## Proteome of human MCF10A non-tumorigenic breast epithelial cells in 2D culture (1 to 280 of 5611)

MCF10A is a spontaneously immortalised, non-tumorigenic human breast epithelial line that is widely used as a normal-like reference for breast cancer lines. Here the cells carried an endogenous mRuby tag on PCNA and were grown as monolayers in DMEM/F12 with horse serum, EGF, insulin, hydrocortisone and cholera toxin before whole-cell lysis and TMT-labelled proteomics.

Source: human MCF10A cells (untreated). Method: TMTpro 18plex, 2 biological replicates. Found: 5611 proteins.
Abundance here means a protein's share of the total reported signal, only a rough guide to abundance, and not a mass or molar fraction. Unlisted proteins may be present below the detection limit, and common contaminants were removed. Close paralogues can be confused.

1. PLEC – Plectin [Q15149] | 0.62%
2. AHNAK – Neuroblast differentiation-associated protein AHNAK [Q09666] | 0.6%
3. GAPDH – Glyceraldehyde-3-phosphate dehydrogenase [P04406] | 0.52%
4. PRKDC – DNA-dependent protein kinase catalytic subunit [P78527] | 0.4%
5. FASN – Fatty acid synthase [P49327] | 0.37%
6. PKM – Pyruvate kinase PKM [P14618] | 0.33%
7. DYNC1H1 – Cytoplasmic dynein 1 heavy chain 1 [Q14204] | 0.33%
8. FLNB – Filamin-B [O75369] | 0.3%
9. HSPD1 – 60 kDa heat shock protein, mitochondrial [P10809] | 0.28%
10. DSP – Desmoplakin [P15924] | 0.27%
11. NCL – Nucleolin [P19338] | 0.25%
12. MYH9 – Myosin-9 [P35579] | 0.25%
13. ANXA2 – Annexin A2 [P07355] | 0.24%
14. EEF2 – Elongation factor 2 [P13639] | 0.22%
15. GCN1 – Stalled ribosome sensor GCN1 [Q92616] | 0.22%
16. NPM1 – Nucleophosmin [P06748] | 0.21%
17. SPTAN1 – Spectrin alpha chain, non-erythrocytic 1 [Q13813] | 0.21%
18. GSTP1 – Glutathione S-transferase P [P09211] | 0.2%
19. VIM – Vimentin [P08670] | 0.2%
20. H4C1 – Histone H4 [P62805] | 0.2%
21. LRPPRC – Leucine-rich PPR motif-containing protein, mitochondrial [P42704] | 0.19%
22. HSPA8 – Heat shock cognate 71 kDa protein [P11142] | 0.19%
23. ENO1 – Alpha-enolase [P06733] | 0.19%
24. EEF1A1 – Elongation factor 1-alpha 1 [P68104] | 0.18%
25. RPL4 – Large ribosomal subunit protein uL4 [P36578] | 0.18%
26. TLN1 – Talin-1 [Q9Y490] | 0.18%
27. PGK1 – Phosphoglycerate kinase 1 [P00558] | 0.17%
28. PFN1 – Profilin-1 [P07737] | 0.17%
29. PYGB – Glycogen phosphorylase, brain form [P11216] | 0.17%
30. SYNE2 – Nesprin-2 [Q8WXH0] | 0.17%
31. PARP1 – Poly [ADP-ribose] polymerase 1 [P09874] | 0.17%
32. EPRS1 – Bifunctional glutamate/proline--tRNA ligase [P07814] | 0.17%
33. LDHA – L-lactate dehydrogenase A chain [P00338] | 0.17%
34. MYOF – Myoferlin [Q9NZM1] | 0.16%
35. HSP90B1 – Endoplasmin [P14625] | 0.16%
36. ACLY – ATP-citrate synthase [P53396] | 0.16%
37. FLNA – Filamin-A [P21333] | 0.15%
38. HSP90AA1 – Heat shock protein HSP 90-alpha [P07900] | 0.15%
39. CLTC – Clathrin heavy chain 1 [Q00610] | 0.15%
40. TKT – Transketolase [P29401] | 0.15%
41. SERPINB5 – Serpin B5 [P36952] | 0.14%
42. PPIA – Peptidyl-prolyl cis-trans isomerase A [P62937] | 0.14%
43. VCP – Transitional endoplasmic reticulum ATPase [P55072] | 0.13%
44. LMNA – Prelamin-A/C [P02545] | 0.13%
45. XRCC6 – X-ray repair cross-complementing protein 6 [P12956] | 0.13%
46. XPO1 – Exportin-1 [O14980] | 0.13%
47. IQGAP1 – Ras GTPase-activating-like protein IQGAP1 [P46940] | 0.13%
48. VDAC1 – Non-selective voltage-gated ion channel VDAC1 [P21796] | 0.13%
49. PRPF8 – Pre-mRNA-processing-splicing factor 8 [Q6P2Q9] | 0.13%
50. FKBP5 – Peptidyl-prolyl cis-trans isomerase FKBP5 [Q13451] | 0.13%
51. GART – Trifunctional purine biosynthetic protein adenosine-3 [P22102] | 0.13%
52. ACTB – Actin, cytoplasmic 1 [P60709] | 0.13%
53. HADHA – Trifunctional enzyme subunit alpha, mitochondrial [P40939] | 0.13%
54. UBA1 – Ubiquitin-like modifier-activating enzyme 1 [P22314] | 0.13%
55. RANBP2 – E3 SUMO-protein ligase RanBP2 [P49792] | 0.13%
56. CCT5 – T-complex protein 1 subunit epsilon [P48643] | 0.13%
57. SNRNP200 – U5 small nuclear ribonucleoprotein 200 kDa helicase [O75643] | 0.13%
58. CAD – Multifunctional protein CAD [P27708] | 0.13%
59. HNRNPU – Heterogeneous nuclear ribonucleoprotein U [Q00839] | 0.12%
60. HSPA9 – Stress-70 protein, mitochondrial [P38646] | 0.12%
61. HSPA4 – Heat shock 70 kDa protein 4 [P34932] | 0.12%
62. SLC3A2 – Amino acid transporter heavy chain SLC3A2 [P08195] | 0.12%
63. CKAP5 – Cytoskeleton-associated protein 5 [Q14008] | 0.12%
64. ATP5F1B – ATP synthase F(1) complex subunit beta, mitochondrial [P06576] | 0.12%
65. UBR4 – E3 ubiquitin-protein ligase UBR4 [Q5T4S7] | 0.12%
66. HSP90AB1 – Heat shock protein HSP 90-beta [P08238] | 0.12%
67. HEATR1 – HEAT repeat-containing protein 1 [Q9H583] | 0.12%
68. TPI1 – Triosephosphate isomerase [P60174] | 0.12%
69. ANXA1 – Annexin A1 [P04083] | 0.11%
70. VCL – Vinculin [P18206] | 0.11%
71. HSPE1 – 10 kDa heat shock protein, mitochondrial [P61604] | 0.11%
72. CSE1L – Exportin-2 [P55060] | 0.11%
73. CCT3 – T-complex protein 1 subunit gamma [P49368] | 0.11%
74. MACF1 – Microtubule-actin cross-linking factor 1, isoforms 1/2/3/4/5 [Q9UPN3] | 0.11%
75. HNRNPC – Heterogeneous nuclear ribonucleoproteins C1/C2 [P07910] | 0.11%
76. RRBP1 – Ribosome-binding protein 1 [Q9P2E9] | 0.11%
77. KPNB1 – Importin subunit beta-1 [Q14974] | 0.11%
78. MYBBP1A – Myb-binding protein 1A [Q9BQG0] | 0.11%
79. CAND1 – Cullin-associated NEDD8-dissociated protein 1 [Q86VP6] | 0.11%
80. DHX9 – ATP-dependent RNA helicase A [Q08211] | 0.11%
81. MTHFD1 – C-1-tetrahydrofolate synthase, cytoplasmic [P11586] | 0.11%
82. TCP1 – T-complex protein 1 subunit alpha [P17987] | 0.11%
83. XRCC5 – X-ray repair cross-complementing protein 5 [P13010] | 0.11%
84. EIF5A – Eukaryotic translation initiation factor 5A-1 [P63241] | 0.11%
85. MYO1B – Unconventional myosin-Ib [O43795] | 0.11%
86. EIF3A – Eukaryotic translation initiation factor 3 subunit A [Q14152] | 0.11%
87. ECPAS – Proteasome adapter and scaffold protein ECM29 [Q5VYK3] | 0.11%
88. ALDOA – Fructose-bisphosphate aldolase A [P04075] | 0.11%
89. ITGB4 – Integrin beta-4 [P16144] | 0.11%
90. MDH2 – Malate dehydrogenase, mitochondrial [P40926] | 0.11%
91. HSPA1B – Heat shock 70 kDa protein 1B [P0DMV9] | 0.11%
92. SPTBN1 – Spectrin beta chain, non-erythrocytic 1 [Q01082] | 0.1%
93. RPLP0 – Large ribosomal subunit protein uL10 [P05388] | 0.1%
94. KRT8 – Keratin, type II cytoskeletal 8 [P05787] | 0.1%
95. IARS2 – Isoleucine--tRNA ligase, mitochondrial [Q9NSE4] | 0.1%
96. ACACA – Acetyl-CoA carboxylase 1 [Q13085] | 0.1%
97. TARS1 – Threonine--tRNA ligase 1, cytoplasmic [P26639] | 0.1%
98. AHCY – Adenosylhomocysteinase [P23526] | 0.1%
99. CCT7 – T-complex protein 1 subunit eta [Q99832] | 0.1%
100. PFKP – ATP-dependent 6-phosphofructokinase, platelet type [Q01813] | 0.1%
101. COPB1 – Coatomer subunit beta [P53618] | 0.1%
102. TPR – Nucleoprotein TPR [P12270] | 0.1%
103. CCT2 – T-complex protein 1 subunit beta [P78371] | 0.1%
104. HSPA5 – Endoplasmic reticulum chaperone BiP [P11021] | 0.099%
105. TCOF1 – Treacle protein [Q13428] | 0.099%
106. CCT6A – T-complex protein 1 subunit zeta [P40227] | 0.098%
107. HUWE1 – E3 ubiquitin-protein ligase HUWE1 [Q7Z6Z7] | 0.098%
108. EPPK1 – Epiplakin [P58107] | 0.098%
109. HNRNPK – Heterogeneous nuclear ribonucleoprotein K [P61978] | 0.098%
110. RARS1 – Arginine--tRNA ligase, cytoplasmic [P54136] | 0.098%
111. RPS2 – Small ribosomal subunit protein uS5 [P15880] | 0.097%
112. PRDX6 – Peroxiredoxin-6 [P30041] | 0.097%
113. ATP1A1 – Sodium/potassium-transporting ATPase subunit alpha-1 [P05023] | 0.096%
114. TAGLN2 – Transgelin-2 [P37802] | 0.096%
115. ACTN1 – Alpha-actinin-1 [P12814] | 0.095%
116. ANPEP – Aminopeptidase N [P15144] | 0.095%
117. HSPH1 – Heat shock protein 105 kDa [Q92598] | 0.094%
118. CCT4 – T-complex protein 1 subunit delta [P50991] | 0.094%
119. TXN – Thioredoxin [P10599] | 0.093%
120. CCT8 – T-complex protein 1 subunit theta [P50990] | 0.092%
121. RPL7A – Large ribosomal subunit protein eL8 [P62424] | 0.092%
122. DIAPH1 – Protein diaphanous homolog 1 [O60610] | 0.092%
123. GPI – Glucose-6-phosphate isomerase [P06744] | 0.091%
124. STIP1 – Stress-induced-phosphoprotein 1 [P31948] | 0.091%
125. IPO5 – Importin-5 [O00410] | 0.091%
126. CTNNA1 – Catenin alpha-1 [P35221] | 0.091%
127. DDX21 – Nucleolar RNA helicase 2 [Q9NR30] | 0.091%
128. RPSA – Small ribosomal subunit protein uS2 [P08865] | 0.09%
129. YARS1 – Tyrosine--tRNA ligase, cytoplasmic [P54577] | 0.09%
130. KTN1 – Kinectin [Q86UP2] | 0.09%
131. YWHAZ – 14-3-3 protein zeta/delta [P63104] | 0.09%
132. COPA – Coatomer subunit alpha [P53621] | 0.089%
133. KRT7 – Keratin, type II cytoskeletal 7 [P08729] | 0.089%
134. KRT18 – Keratin, type I cytoskeletal 18 [P05783] | 0.089%
135. PDCD11 – Protein RRP5 homolog [Q14690] | 0.089%
136. ETF1 – Eukaryotic peptide chain release factor subunit 1 [P62495] | 0.088%
137. GTF2I – General transcription factor II-I [P78347] | 0.088%
138. RRP12 – RRP12-like protein [Q5JTH9] | 0.088%
139. LDHB – L-lactate dehydrogenase B chain [P07195] | 0.088%
140. EIF4G1 – Eukaryotic translation initiation factor 4 gamma 1 [Q04637] | 0.088%
141. DST – Dystonin [Q03001] | 0.088%
142. RPS3 – Small ribosomal subunit protein uS3 [P23396] | 0.088%
143. RACK1 – Small ribosomal subunit protein RACK1 [P63244] | 0.087%
144. H1-5 – Histone H1.5 [P16401] | 0.087%
145. HNRNPM – Heterogeneous nuclear ribonucleoprotein M [P52272] | 0.087%
146. MAP4 – Microtubule-associated protein 4 [P27816] | 0.087%
147. JUP – Junction plakoglobin [P14923] | 0.087%
148. DDX1 – ATP-dependent RNA helicase DDX1 [Q92499] | 0.087%
149. MKI67 – Proliferation marker protein Ki-67 [P46013] | 0.087%
150. LRBA – Lipopolysaccharide-responsive and beige-like anchor protein [P50851] | 0.087%
151. LETM1 – Mitochondrial proton/calcium exchanger protein [O95202] | 0.086%
152. TOP1 – DNA topoisomerase 1 [P11387] | 0.086%
153. ITGA6 – Integrin alpha-6 [P23229] | 0.085%
154. RPL7 – Large ribosomal subunit protein uL30 [P18124] | 0.085%
155. SLC25A3 – Solute carrier family 25 member 3 [Q00325] | 0.085%
156. VARS1 – Valine--tRNA ligase [P26640] | 0.085%
157. FKBP4 – Peptidyl-prolyl cis-trans isomerase FKBP4 [Q02790] | 0.085%
158. RPS3A – Small ribosomal subunit protein eS1 [P61247] | 0.085%
159. CUL4B – Cullin-4B [Q13620] | 0.084%
160. ABCE1 – ATP-binding cassette sub-family E member 1 [P61221] | 0.084%
161. IARS1 – Isoleucine--tRNA ligase, cytoplasmic [P41252] | 0.084%
162. DDB1 – DNA damage-binding protein 1 [Q16531] | 0.084%
163. CFL1 – Cofilin-1 [P23528] | 0.083%
164. NPEPPS – Puromycin-sensitive aminopeptidase [P55786] | 0.083%
165. NUMA1 – Nuclear mitotic apparatus protein 1 [Q14980] | 0.083%
166. HDLBP – Vigilin [Q00341] | 0.083%
167. ACTN4 – Alpha-actinin-4 [O43707] | 0.083%
168. FSCN1 – Fascin [Q16658] | 0.082%
169. SUPT16H – FACT complex subunit SPT16 [Q9Y5B9] | 0.082%
170. ANXA5 – Annexin A5 [P08758] | 0.082%
171. ATP5F1A – ATP synthase F(1) complex subunit alpha, mitochondrial [P25705] | 0.082%
172. MYH10 – Myosin-10 [P35580] | 0.081%
173. HSD17B4 – Peroxisomal multifunctional enzyme type 2 [P51659] | 0.081%
174. PRDX1 – Peroxiredoxin-1 [Q06830] | 0.081%
175. H2BC12L – Histone H2B type F-S [P57053] | 0.081%
176. RPS9 – Small ribosomal subunit protein uS4 [P46781] | 0.081%
177. EIF5B – Eukaryotic translation initiation factor 5B [O60841] | 0.08%
178. PHB2 – Prohibitin-2 [Q99623] | 0.08%
179. RSL1D1 – Ribosomal L1 domain-containing protein 1 [O76021] | 0.079%
180. PPIB – Peptidyl-prolyl cis-trans isomerase B [P23284] | 0.078%
181. CNOT1 – CCR4-NOT transcription complex subunit 1 [A5YKK6] | 0.078%
182. PDIA3 – Protein disulfide-isomerase A3 [P30101] | 0.078%
183. CALR – Calreticulin [P27797] | 0.078%
184. TOP2B – DNA topoisomerase 2-beta [Q02880] | 0.077%
185. RNPEP – Aminopeptidase B [Q9H4A4] | 0.077%
186. FH – Fumarate hydratase, mitochondrial [P07954] | 0.077%
187. ALDH18A1 – Delta-1-pyrroline-5-carboxylate synthase [P54886] | 0.076%
188. NOLC1 – Nucleolar and coiled-body phosphoprotein 1 [Q14978] | 0.076%
189. RPS4X – Small ribosomal subunit protein eS4, X isoform [P62701] | 0.076%
190. ATIC – Bifunctional purine biosynthesis protein ATIC [P31939] | 0.075%
191. MYO1C – Unconventional myosin-Ic [O00159] | 0.075%
192. NNT – NAD(P) transhydrogenase, mitochondrial [Q13423] | 0.074%
193. MCMBP – Mini-chromosome maintenance complex-binding protein [Q9BTE3] | 0.074%
194. TRRAP – Transformation/transcription domain-associated protein [Q9Y4A5] | 0.074%
195. ACSL3 – Fatty acid CoA ligase Acsl3 [O95573] | 0.074%
196. ACO2 – Aconitate hydratase, mitochondrial [Q99798] | 0.073%
197. UTP20 – Small subunit processome component 20 homolog [O75691] | 0.073%
198. TRIM29 – Tripartite motif-containing protein 29 [Q14134] | 0.073%
199. EFTUD2 – 116 kDa U5 small nuclear ribonucleoprotein component [Q15029] | 0.073%
200. SF3B3 – Splicing factor 3B subunit 3 [Q15393] | 0.073%
201. RPL10A – Large ribosomal subunit protein uL1 [P62906] | 0.072%
202. GDI2 – Rab GDP dissociation inhibitor beta [P50395] | 0.072%
203. MCM2 – DNA replication licensing factor MCM2 [P49736] | 0.072%
204. LTA4H – Leukotriene A-4 hydrolase [P09960] | 0.072%
205. MDN1 – Midasin [Q9NU22] | 0.072%
206. ASS1 – Argininosuccinate synthase [P00966] | 0.072%
207. HSPA4L – Heat shock 70 kDa protein 4L [O95757] | 0.071%
208. RPL23 – Large ribosomal subunit protein uL14 [P62829] | 0.071%
209. RPS16 – Small ribosomal subunit protein uS9 [P62249] | 0.071%
210. SND1 – Staphylococcal nuclease domain-containing protein 1 [Q7KZF4] | 0.07%
211. PSMD1 – 26S proteasome non-ATPase regulatory subunit 1 [Q99460] | 0.07%
212. GEMIN5 – Gem-associated protein 5 [Q8TEQ6] | 0.07%
213. ASCC3 – Activating signal cointegrator 1 complex subunit 3 [Q8N3C0] | 0.07%
214. RUVBL1 – RuvB-like 1 [Q9Y265] | 0.069%
215. RPL11 – Large ribosomal subunit protein uL5 [P62913] | 0.069%
216. IMMT – MICOS complex subunit MIC60 [Q16891] | 0.069%
217. PDIA4 – Protein disulfide-isomerase A4 [P13667] | 0.069%
218. AHNAK2 – Protein AHNAK2 [Q8IVF2] | 0.069%
219. WDR3 – WD repeat-containing protein 3 [Q9UNX4] | 0.068%
220. DHX15 – ATP-dependent RNA helicase DHX15 [O43143] | 0.068%
221. PGAM1 – Phosphoglycerate mutase 1 [P18669] | 0.068%
222. PGM1 – Phosphoglucomutase-1 [P36871] | 0.068%
223. NCAPD2 – Condensin complex subunit 1 [Q15021] | 0.068%
224. XPOT – Exportin-T [O43592] | 0.068%
225. DLAT – Dihydrolipoyllysine-residue acetyltransferase component of pyruvate dehydrogenase complex, mitochondrial [P10515] | 0.067%
226. PDS5A – Sister chromatid cohesion protein PDS5 homolog A [Q29RF7] | 0.067%
227. RPL18 – Large ribosomal subunit protein eL18 [Q07020] | 0.067%
228. ARPC2 – Actin-related protein 2/3 complex subunit 2 [O15144] | 0.067%
229. CSDE1 – Cold shock domain-containing protein E1 [O75534] | 0.067%
230. LGALS1 – Galectin-1 [P09382] | 0.067%
231. RPL24 – Large ribosomal subunit protein eL24 [P83731] | 0.067%
232. IMPDH2 – Inosine-5'-monophosphate dehydrogenase 2 [P12268] | 0.067%
233. ACADVL – Very long-chain specific acyl-CoA dehydrogenase, mitochondrial [P49748] | 0.066%
234. PDCD6IP – Programmed cell death 6-interacting protein [Q8WUM4] | 0.066%
235. RUVBL2 – RuvB-like 2 [Q9Y230] | 0.066%
236. RAB3GAP2 – Rab3 GTPase-activating protein non-catalytic subunit [Q9H2M9] | 0.066%
237. PSMD2 – 26S proteasome non-ATPase regulatory subunit 2 [Q13200] | 0.065%
238. RPL28 – Large ribosomal subunit protein eL28 [P46779] | 0.065%
239. RPL3 – Large ribosomal subunit protein uL3 [P39023] | 0.065%
240. DDX3X – ATP-dependent RNA helicase DDX3X [O00571] | 0.065%
241. NUP205 – Nuclear pore complex protein Nup205 [Q92621] | 0.065%
242. ALDH7A1 – Alpha-aminoadipic semialdehyde dehydrogenase [P49419] | 0.065%
243. ACSL1 – Long-chain-fatty-acid--CoA ligase 1 [P33121] | 0.065%
244. SQOR – Sulfide:quinone oxidoreductase, mitochondrial [Q9Y6N5] | 0.064%
245. NAA15 – N-alpha-acetyltransferase 15, NatA auxiliary subunit [Q9BXJ9] | 0.064%
246. MVP – Major vault protein [Q14764] | 0.064%
247. SMC1A – Structural maintenance of chromosomes protein 1A [Q14683] | 0.064%
248. TALDO1 – Transaldolase [P37837] | 0.064%
249. TRAP1 – Heat shock protein 75 kDa, mitochondrial [Q12931] | 0.064%
250. SMC2 – Structural maintenance of chromosomes protein 2 [O95347] | 0.064%
251. ACSL4 – Long-chain-fatty-acid--CoA ligase 4 [O60488] | 0.064%
252. P4HB – Protein disulfide-isomerase [P07237] | 0.064%
253. EIF4G2 – Eukaryotic translation initiation factor 4 gamma 2 [P78344] | 0.064%
254. DNM1L – Dynamin-1-like protein [O00429] | 0.064%
255. PNPT1 – Polyribonucleotide nucleotidyltransferase 1, mitochondrial [Q8TCS8] | 0.064%
256. PFKM – ATP-dependent 6-phosphofructokinase, muscle type [P08237] | 0.064%
257. WDR1 – WD repeat-containing protein 1 [O75083] | 0.064%
258. MCM5 – DNA replication licensing factor MCM5 [P33992] | 0.063%
259. KARS1 – Lysine--tRNA ligase [Q15046] | 0.062%
260. GTPBP4 – GTP-binding protein 4 [Q9BZE4] | 0.062%
261. LARS1 – Leucine--tRNA ligase, cytoplasmic [Q9P2J5] | 0.062%
262. PA2G4 – Proliferation-associated protein 2G4 [Q9UQ80] | 0.062%
263. ETFB – Electron transfer flavoprotein subunit beta [P38117] | 0.062%
264. RNF213 – E3 ubiquitin-protein ligase RNF213 [Q63HN8] | 0.062%
265. RPS13 – Small ribosomal subunit protein uS15 [P62277] | 0.062%
266. PRDX3 – Thioredoxin-dependent peroxide reductase, mitochondrial [P30048] | 0.062%
267. SRP72 – Signal recognition particle subunit SRP72 [O76094] | 0.062%
268. ADSS2 – Adenylosuccinate synthetase isozyme 2 [P30520] | 0.062%
269. CKAP4 – Cytoskeleton-associated protein 4 [Q07065] | 0.062%
270. RPS12 – Small ribosomal subunit protein eS12 [P25398] | 0.061%
271. S100A14 – Protein S100-A14 [Q9HCY8] | 0.061%
272. SF3B1 – Splicing factor 3B subunit 1 [O75533] | 0.061%
273. IPO7 – Importin-7 [O95373] | 0.061%
274. VPS35 – Vacuolar protein sorting-associated protein 35 [Q96QK1] | 0.061%
275. OLA1 – Obg-like ATPase 1 [Q9NTK5] | 0.061%
276. DHX30 – ATP-dependent RNA helicase DHX30 [Q7L2E3] | 0.06%
277. PDCD4 – Programmed cell death protein 4 [Q53EL6] | 0.06%
278. TFRC – Transferrin receptor protein 1 [P02786] | 0.06%
279. BZW1 – eIF5-mimic protein 2 [Q7L1Q6] | 0.06%
280. SEPTIN9 – Septin-9 [Q9UHD8] | 0.06%

Desmosome and cytoskeletal linkers such as plectin, desmoplakin and AHNAK rank near the top together with glycolytic enzymes, and maspin (SERPINB5), a basal-epithelial marker, is among the abundant proteins. FKBP5, a classic glucocorticoid-induced gene, is high, consistent with the hydrocortisone in the growth medium.